Mus musculus Spon2 – Spondin-2

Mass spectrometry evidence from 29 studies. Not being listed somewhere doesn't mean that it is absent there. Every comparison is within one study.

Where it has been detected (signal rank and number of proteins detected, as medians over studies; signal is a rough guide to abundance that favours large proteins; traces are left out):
• cerebrospinal fluid; no. 560 of 2100 (2 studies, 410 to 700)
• blood plasma; no. 570 of 1700 (2 studies, 350 to 800)
• tendon; no. 2200 of 3600 (1 study)
• pancreatic islets; no. 3900 of 8400 (3 studies, 2100 to 5300)
• colon; no. 4300 of 9400 (2 studies, 4300 to 4400)
• skin fibroblasts; no. 3500 of 5400 (1 study)
• lung fibroblasts; no. 4400 of 7100 (1 study)
• hepatoma cells; no. 5000 of 8600 (1 study)
• lung; no. 5700 of 9700 (1 study)
• thoracic aorta; no. 5300 of 7900 (1 study)

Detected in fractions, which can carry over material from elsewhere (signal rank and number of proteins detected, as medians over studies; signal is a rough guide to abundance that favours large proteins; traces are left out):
• reprogrammed hepatocytes, culture medium; no. 37 of 1700 (1 study)
• 8661 pancreatic cancer cells, culture medium; no. 430 of 2600 (1 study)
• pancreatic cancer cells, culture medium; no. 620 of 2800 (1 study)

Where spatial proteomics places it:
• nucleus, non-chromatin (UniProt gives secreted and extracellular space); E14TG2a cells

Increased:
• low-quality vs standard-quality feeder layer, medium at 6 h [conditioned medium of lethally irradiated mouse 3T3-J2 fibroblast feeder cells]: 62x (n=3)
• low-quality vs standard-quality feeder layer, medium at 16 h [conditioned medium of lethally irradiated mouse 3T3-J2 fibroblast feeder cells]: 16x (n=3)
• trametinib plus nintedanib (3 days) vs untreated [secreted proteins in concentrated culture supernatant of mouse 9091 pancreatic cancer cells]: 16x (n=3)
• trametinib plus nintedanib (7 days) vs untreated [secreted proteins in concentrated culture supernatant of mouse 9091 pancreatic cancer cells]: 16x (n=3)
• Coasy ASO vs control ASO, both on CDAHFD [liver of mice]: 1.9x (n=6)
• hepatocyte-specific Atg7 knockout vs control [cytoplasmic fraction of livers from 3-month-old C57BL/6 mice]: 11x
• hepatocyte Atg7 knockout with p62 S351A vs control [cytoplasmic fraction of livers from 3-month-old C57BL/6 mice]: 6.7x
• high-fat diet vs normal chow diet [liver of mice]: 2x (n=8)
• doxycycline-induced ERG expression vs untreated [secreted proteins in conditioned medium of mouse prostate organoids carrying a doxycycline-inducible ERG vector]: quantified only in ERG doxycycline (n=4)
• proximal tubule megalin deletion vs Cre-negative control, before cardiac arrest and CPR [24 h urine collections from adult LRP2(fl/fl);apoE-Cre mice]: 8.4x (n=2)

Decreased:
• pexidartinib (PLX3397) microglia depletion vs untreated control [cerebrospinal fluid of 3-month-old C57BL/6J mice]: 1.7x (n=9)
• adenine-induced chronic kidney disease vs control diet, both vehicle-treated [tibial cortical bone of adult male C57BL/6JCrl mice with bone marrow removed]: 2.4x (n=5)
• wild-type Citrobacter rodentium infection vs uninfected [intestinal epithelial cells isolated from the colon of mice]: 2x (n=2)
• p62 T352A knock-in vs p62 wild type, both with hepatocyte Atg7 knockout [cytoplasmic fraction of livers from 3-month-old C57BL/6 mice]: 6.5x
• 450 mOsm/l medium vs 350 mOsm/l control, both at 37 °C [quiescent primary lung fibroblasts from mice, grown to confluence in culture]: 1.7x (n=2)
• 32 °C vs 37 °C, both in 350 mOsm/l medium [quiescent primary lung fibroblasts from mice, grown to confluence in culture]: 2.2x (n=2)
• 14-week-old vs 4-week-old females [sciatic nerve of C57BL/6J mice]: 2.3x (n=3)
• spared nerve injury vs sham surgery, 14 days after [sciatic nerve of 4-week-old male mice]: 1.5x (n=6)